aroA 3-phosphoshikimate 1-carboxyvinyltransferase in Bordetella pertussis

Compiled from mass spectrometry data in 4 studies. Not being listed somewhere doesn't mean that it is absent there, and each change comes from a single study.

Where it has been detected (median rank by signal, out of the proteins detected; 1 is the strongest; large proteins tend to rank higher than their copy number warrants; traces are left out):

• cultured cells — no. 700 of 1500 (3 studies, 530 to 1100)

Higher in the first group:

• Bordetella pertussis Tohama I cultured in Steiner-Scholte medium | hfq deletion vs wild type, both in iron-replete medium | 1.8× (n=4)
• Bordetella pertussis Tohama I cultured in Steiner-Scholte medium | hfq deletion vs wild type, both in iron-depleted medium | 1.9× (n=4)

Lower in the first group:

• Bordetella pertussis Tohama I bacterial cells grown in Stainer-Scholte medium | JN1 rplN 5'-UTR mutant vs wild type | 1.5× (n=3)